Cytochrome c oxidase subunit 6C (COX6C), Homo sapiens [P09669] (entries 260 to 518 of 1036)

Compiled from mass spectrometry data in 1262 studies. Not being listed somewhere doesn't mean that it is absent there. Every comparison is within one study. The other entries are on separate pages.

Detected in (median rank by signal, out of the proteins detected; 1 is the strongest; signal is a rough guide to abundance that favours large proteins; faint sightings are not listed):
OMM2.5 cells: #720 of 3400 (1 study)
HSB-2 cells: #720 of 3300 (1 study)
SF188 cells: #660 of 2800 (1 study)
RPMI 8226 cells: #880 of 4900 (1 study)
H460 cells: #870 of 4800 (2 studies, 250 to 1500)
HEK293 cells: #980 of 6000 (44 studies, middle half 570 to 1600)
IMR-90 cells: #1100 of 7500 (1 study)
KYSE-270 cells: #1200 of 8300 (1 study)
subcutaneous adipose tissue: #800 of 3900 (3 studies, 240 to 820)
epidermal keratinocytes: #740 of 3400 (2 studies, 430 to 1100)
ReN-derived astrocytes: #620 of 2300 (1 study)
NCI-H23 cells: #1000 of 6100 (2 studies, 300 to 1700)
amygdala: #530 of 1700 (1 study)
limbal epithelial stem cells: #830 of 4100 (1 study)
HaCaT cells (Homo sapiens with Human alphaherpesvirus 1): #980 of 5800 (1 study)
pancreatic islets: #890 of 4700 (3 studies, 220 to 930)
Ramos cells: #960 of 5400 (4 studies, 550 to 1800)
sonicate fluid: #680 of 2700 (1 study)
H1299 cells: #1100 of 7300 (3 studies, 660 to 1900)
SET-2 cells: #1000 of 5900 (1 study)
cultured cancer cells: #1200 of 8300 (1 study)
KG-1 cells: #1000 of 6000 (1 study)
iPSC-derived cardiac cells: #1100 of 6800 (1 study)
KG-1a cells: #1000 of 6000 (1 study)
RH36 cells: #870 of 4300 (1 study)
A549-ACE2 cells: #1000 of 5700 (3 studies, 720 to 1700)
SeAx cells: #790 of 3500 (1 study)
EBC-1 cells: #950 of 5000 (2 studies, 400 to 1500)
MV4-11 cells: #1100 of 6300 (6 studies, 280 to 1600)
OPM-2 cells: #1200 of 8100 (1 study)
decidua: #590 of 1900 (1 study)
SU-DIPGXIII cells: #700 of 2600 (1 study)
liver sinusoidal endothelial cells: #1100 of 6800 (1 study)
peripheral blood AML blasts: #1000 of 5500 (1 study)
HUVEC: #1100 of 6500 (5 studies, 660 to 2600)
LP-1 cells: #1200 of 8100 (1 study)
MOLT-16 cells: #800 of 3400 (1 study)
EOL-1 cells: #1100 of 5900 (1 study)
brain organoids (Homo sapiens with Oropouche virus): #1000 of 5200 (1 study)
OCI-AML5 cells: #1100 of 5900 (1 study)
carotid atherosclerotic plaque: #940 of 4400 (1 study)
bone marrow leukemic blasts: #660 of 2200 (1 study)
differentiated SH-SY5Y cells: #520 of 1300 (1 study)
breast lobules: #420 of 900 (1 study)
SIG-M5 cells: #1100 of 5800 (1 study)
DU145 cells: #1100 of 6200 (2 studies)
MNT-1 cells: #1100 of 5800 (2 studies, 390 to 1800)
buccal epithelial cells: #300 of 440 (1 study)
ME-1 cells: #1100 of 5800 (1 study)
CD34+ bone marrow cells: #910 of 4100 (1 study)
brain microvascular endothelial cells: #1000 of 5100 (4 studies, 850 to 1200)
platelets: #830 of 3300 (6 studies, 400 to 1400)
P12-ICHIKAWA cells: #830 of 3300 (1 study)
colon organoids: #1100 of 5400 (2 studies, 190 to 1900)
exocrine pancreas parenchyma: #720 of 2500 (1 study)
SH-SY5Y cells: #1300 of 7500 (13 studies, middle half 1000 to 1500)
pancreatic tumor: #1000 of 5100 (4 studies, 820 to 2300)
glomeruli: #920 of 4000 (2 studies, 570 to 1300)
LS174T cells: #1000 of 4700 (2 studies, 980 to 1000)
temporal lobe: #900 of 3800 (1 study)
fibroblastic foci: #760 of 2700 (1 study)
induced pluripotent stem cells: #1200 of 6700 (19 studies, middle half 820 to 2500)
SW480 cells: #1200 of 6500 (7 studies, 110 to 2000)
RMG-1 cells: #740 of 2500 (1 study)
pancreatic stellate cells: #960 of 4200 (1 study)
SW48 cells: #860 of 3400 (1 study)
glioblastoma: #870 of 3400 (8 studies, middle half 610 to 1800)
HEL92.1.7 cells: #1100 of 5800 (1 study)
BxPC-3 cells: #860 of 3300 (3 studies, 850 to 970)
MAST109 cells: #1400 of 8700 (1 study)
skull: #1100 of 5100 (1 study)
PNT1A cells: #1100 of 5300 (1 study)
granulosa cells: #830 of 3100 (2 studies, 430 to 1200)
RCC4 cells: #1200 of 6300 (1 study)
premotor cortex: #910 of 3700 (1 study)
skin: #880 of 3400 (5 studies, 520 to 1900)
podocytes: #780 of 2700 (2 studies, 640 to 920)
glioma stem cells: #1300 of 7000 (3 studies, 520 to 1800)
GAMG cells: #1300 of 7000 (2 studies, 1200 to 1400)
iPSC-derived astrocytes: #1300 of 6800 (4 studies, 350 to 1500)
SK-MEL-28 cells: #1300 of 7000 (2 studies, 1200 to 1400)
mesangial cells: #1300 of 6800 (1 study)
pancreas: #1000 of 4500 (5 studies, 270 to 1400)
HT-29 cells: #1300 of 7100 (6 studies, 870 to 1800)
PLB-985 cells: #1200 of 5900 (1 study)
LN-18 cells: #730 of 2300 (1 study)
MUTZ-3 cells: #1000 of 4200 (1 study)
dermal fibroblasts: #1100 of 5300 (8 studies, middle half 930 to 1300)
colorectal tumor: #990 of 4000 (5 studies, 240 to 1600)
visceral adipose tissue: #740 of 2300 (1 study)
blood neutrophils: #970 of 3900 (8 studies, middle half 640 to 1800)
hCMEC/D3 cells: #1200 of 5500 (2 studies, 830 to 1500)
lung tumor: #1100 of 5100 (4 studies, 320 to 2900)
Caco-2 cells: #1100 of 4500 (5 studies, 320 to 1200)
CCRF-CEM cells: #950 of 3600 (1 study)
NB4 cells: #1100 of 4900 (2 studies, 820 to 1400)
monocyte-derived dendritic cells: #730 of 2100 (1 study)
lung: #1100 of 4700 (7 studies, 250 to 1300)
keratinocytes: #1000 of 4000 (5 studies, 760 to 1200)
astrocytes: #1000 of 4000 (3 studies, 890 to 1100)
THP-1 macrophages: #1100 of 4900 (7 studies, 390 to 2000)
H441 cells: #1400 of 7600 (3 studies, 800 to 1500)
WM-266-4 cells: #800 of 2500 (1 study)
skin-derived mast cells: #1000 of 4100 (1 study)
Burkitt lymphoma tumor: #1100 of 4900 (1 study)
foreskin fibroblasts: #880 of 3000 (3 studies, 830 to 2000)
diffuse intrinsic pontine glioma cells: #820 of 2600 (1 study)
A549-ACE2 cells (Homo sapiens with Severe acute respiratory syndrome coronavirus 2): #1200 of 5700 (3 studies, 820 to 1600)
TT cells: #1500 of 8100 (1 study)
blood: #950 of 3400 (1 study)
umbilical vein endothelial cells: #1200 of 5900 (3 studies, 770 to 2300)
brainstem organoids: #900 of 3000 (1 study)
T24 cells: #1300 of 6400 (2 studies, 1200 to 1500)
H4 neuroglioma cells: #970 of 3500 (1 study)
PEER cells: #960 of 3400 (1 study)
fibroblasts: #1100 of 4700 (5 studies, 420 to 2800)
SEM cells: #1500 of 8100 (1 study)
iPSC-derived neurons: #1400 of 6800 (6 studies, 570 to 4600)
aortic endothelial cells: #1300 of 6100 (2 studies, 540 to 2100)
jejunal enteroids: #1400 of 6700 (1 study)
macrophages: #1000 of 3900 (1 study)
LS1034 cells: #1500 of 7900 (1 study)
meningioma: #780 of 2100 (1 study)
iPSC-derived myoblasts: #1300 of 5700 (1 study)
vertebra: #1300 of 5700 (1 study)
giant cell tumor of bone cells: #1400 of 7000 (1 study)
NLF cells: #1000 of 3600 (1 study)
Huh7 xenograft tumor (Homo sapiens with Mus musculus): #1100 of 4400 (1 study)
glioblastoma stem cells: #920 of 2900 (2 studies, 770 to 1100)
dermal lymphatic endothelial cells: #1200 of 4600 (1 study)
THP-1 cells: #1200 of 5000 (16 studies, middle half 640 to 1400)
intervertebral disc: #640 of 1400 (1 study)
LNCaP AI cells: #1400 of 6700 (1 study)
tumor-associated macrophages: #1200 of 4700 (2 studies, 740 to 1600)
tear fluid: #970 of 3100 (3 studies, 660 to 970)
U2OS cells: #1200 of 5200 (16 studies, middle half 920 to 2100)
activated CD4+ T cells: #1000 of 3400 (1 study)
cerebral organoids: #1400 of 6100 (6 studies, 550 to 4200)
olfactory bulb: #1000 of 3300 (1 study)
adipose tissue mast cells: #950 of 3000 (1 study)
HL-60 cells: #1000 of 3600 (4 studies, 660 to 1300)
naive B cells: #1000 of 3300 (2 studies, 850 to 1200)
Huh7 cells (Homo sapiens with Severe acute respiratory syndrome coronavirus 2): #1300 of 5900 (2 studies, 1100 to 1600)
SKOV3-IP1 cells: #1400 of 6300 (1 study)
breast: #1100 of 4200 (4 studies, 650 to 1800)
CD34+ hematopoietic stem/progenitor cells: #1500 of 7000 (1 study)
iPSC-derived astrocytes (Homo sapiens with JC polyomavirus): #1500 of 7600 (1 study)
KGN cells: #1100 of 4100 (3 studies, 560 to 1400)
skin mast cells: #950 of 2900 (1 study)
epidermis of skin equivalent: #1100 of 3700 (1 study)
mural thrombus: #740 of 1700 (1 study)
SU.86.86 cells: #1600 of 7900 (1 study)
KARPAS-45 cells: #1000 of 3400 (1 study)
SUP-T1 cells: #930 of 2700 (2 studies, 570 to 1300)
pancreatic duct-like organoids: #1300 of 5200 (2 studies, 1000 to 1500)
OCI-AML3 cells: #1200 of 4300 (3 studies, 1100 to 1400)
SaOS-2 cells: #1300 of 5400 (2 studies, 250 to 2400)
AML blasts: #1400 of 5800 (2 studies, 700 to 2100)
DLD-1 cells: #1200 of 4600 (7 studies, 720 to 2000)
regulatory T cells: #1000 of 3100 (1 study)
HSMM-C3 cells: #1200 of 4100 (1 study)
HCT116 cells: #1400 of 5400 (31 studies, middle half 950 to 1600)
BeWo b30 cells: #1200 of 4000 (1 study)
Calu-3 cells (Homo sapiens with Severe acute respiratory syndrome coronavirus 2): #1600 of 7400 (4 studies, 520 to 3600)
293T cells (Homo sapiens with Severe acute respiratory syndrome coronavirus 2): #1600 of 7600 (1 study)
synovial fibroblasts: #1200 of 4100 (2 studies, 1000 to 1300)
trigeminal ganglion: #880 of 2300 (1 study)
RKO cells: #1300 of 5200 (9 studies, middle half 930 to 1400)
Mast97 cells: #1700 of 8700 (1 study)
MDA-MB-231 cells: #1300 of 4900 (22 studies, middle half 1000 to 1800)
IMR-32 cells: #1000 of 3200 (1 study)
RPTEC/TERT1 cells: #1100 of 3300 (2 studies, 840 to 1300)
HFF-1 cells (Homo sapiens with Monkeypox virus): #1000 of 3000 (1 study)
monocytes: #1000 of 2900 (4 studies, 470 to 1200)
oral squamous cell carcinoma: #1300 of 4600 (1 study)
SKM-1 cells: #1500 of 6000 (1 study)
ventricular zone: #960 of 2600 (1 study)
PSN1 cells: #1800 of 8900 (1 study)
Kasumi-1 cells: #1400 of 5200 (2 studies, 830 to 1900)
osteosarcoma cells: #1600 of 7100 (1 study)
sputum: #970 of 2600 (1 study)
germinal vesicle oocytes: #1500 of 6000 (1 study)
K562 cells: #1500 of 6200 (16 studies, middle half 970 to 2300)
HEK293T cells: #1400 of 5600 (35 studies, middle half 940 to 2000)
A549 cells (Homo sapiens with Human adenovirus C serotype 5): #1400 of 5600 (1 study)
gastric tumor stroma: #760 of 1500 (1 study)
HFF-1 cells (Homo sapiens with Human betaherpesvirus 5): #1400 of 5100 (1 study)
MM.1S cells: #1400 of 5400 (7 studies, 830 to 4100)
HAP1 cells: #1600 of 7100 (9 studies, middle half 760 to 2500)
hepatic stellate cells: #1600 of 6400 (1 study)
enteroids: #1600 of 6300 (1 study)
HT-1080 cells: #1600 of 6600 (4 studies, 430 to 3300)
induced regulatory T cells: #1200 of 3500 (1 study)
chronic lymphocytic leukemia cells: #1200 of 3600 (2 studies, 730 to 1600)
umbilical cord blood: #920 of 2200 (1 study)
LOUCY cells: #1200 of 3600 (1 study)
HPNE cells: #1400 of 4900 (1 study)
mitral valve: #1100 of 3000 (1 study)
ML-2 cells: #1500 of 5800 (1 study)
pancreatic ductal adenocarcinoma cells: #750 of 1400 (1 study)
bronchial epithelial cells: #1200 of 3700 (1 study)
U-87 MG cells: #1400 of 5200 (4 studies, 910 to 1700)
SK-OV-3 cells: #1200 of 3400 (4 studies, 610 to 1800)
thyroid: #890 of 2000 (2 studies, 830 to 960)
Caco-2 cells (Homo sapiens with Severe acute respiratory syndrome coronavirus 2): #1400 of 5100 (4 studies, 1000 to 3300)
HMEC-1 cells: #1200 of 3300 (1 study)
colorectal cancer organoids: #1600 of 6200 (3 studies, 840 to 2100)
placenta barrier model: #1700 of 7000 (1 study)
kidney organoids: #1200 of 3800 (2 studies, 720 to 1800)
ALL-SIL cells: #1200 of 3300 (1 study)
SK-N-BE(2) cells (Homo sapiens with Human alphaherpesvirus 3): #1500 of 5600 (1 study)
ARPE-19 cells: #1600 of 6600 (2 studies, 710 to 2600)
Panc-1 cells: #1600 of 6200 (6 studies, 450 to 3100)
PL-21 cells: #1500 of 5700 (1 study)
H4 cells: #1500 of 5100 (1 study)
cholangiocytes: #1800 of 7500 (1 study)
cortical organoids: #1400 of 4900 (3 studies, 400 to 2200)
conventional CD4+ T cells: #1100 of 3000 (1 study)
pluripotent stem cells: #1500 of 5600 (1 study)
OE33 cells: #1400 of 4600 (2 studies, 1300 to 1500)
naive T cells: #1500 of 5400 (1 study)
small airway: #1100 of 2600 (1 study)
LNCaP-abl cells: #900 of 1900 (1 study)
patient-derived glioblastoma cells: #1300 of 4100 (1 study)
B cells: #1400 of 4400 (2 studies, 890 to 1900)
pelvis bone marrow: #1500 of 5500 (1 study)
293T cells: #1500 of 5400 (2 studies)
soleus muscle: #1400 of 4700 (2 studies, 180 to 2700)
NCI-H1568 cells: #1800 of 7200 (1 study)
A2780 cells: #1600 of 6100 (4 studies, 1300 to 2900)
BT-474 cells: #1800 of 7700 (2 studies, 680 to 3000)
A549 cells (Homo sapiens with Influenza A virus): #1800 of 7100 (4 studies, 670 to 3100)
ocular surface: #840 of 1600 (1 study)
U251 cells: #1500 of 5400 (3 studies, 640 to 1800)
2-cell embryo: #1600 of 6100 (1 study)
WM239A cells: #1800 of 7200 (1 study)
bone marrow mesenchymal stem cells: #1300 of 4000 (3 studies, 1200 to 1400)
A375 cells: #1600 of 5900 (10 studies, middle half 940 to 2500)
U1 cells (Homo sapiens with Human immunodeficiency virus 1): #1700 of 6400 (1 study)
medulla oblongata: #1100 of 2900 (1 study)
MIA PaCa-2 cells: #1500 of 5100 (7 studies, 740 to 2900)
epithelium overlying fibroblastic foci: #1100 of 2500 (1 study)
skin fibroblasts: #1400 of 4400 (7 studies, 500 to 2000)
urinary bladder: #1200 of 3100 (2 studies, 960 to 1400)
1321N1 cells: #2300 of 11000 (1 study)
A549 cells (Homo sapiens with Severe acute respiratory syndrome coronavirus 2): #1500 of 4500 (3 studies, 720 to 1900)
appendix: #980 of 2000 (1 study)
C1R cells: #1000 of 2200 (1 study)
CD8+ T cells: #1100 of 2600 (3 studies, 960 to 1400)
Caki-1 cells: #1000 of 2200 (3 studies, 540 to 1500)
BT40 cells: #1500 of 4600 (1 study)
coronary artery smooth muscle cells: #1400 of 3800 (1 study)
HFFF2 cells (Homo sapiens with Human betaherpesvirus 5): #1800 of 6800 (1 study)
T-REx-293 cells: #1900 of 7100 (2 studies, 1400 to 2300)
infrarenal aorta: #1100 of 2300 (1 study)
peripheral blood mononuclear cells: #1700 of 6100 (2 studies, 1300 to 2100)
craniopharyngioma: #1300 of 3600 (1 study)
NB1 cells: #2000 of 8300 (2 studies, 920 to 3200)
urothelial tumor cells: #1400 of 3700 (1 study)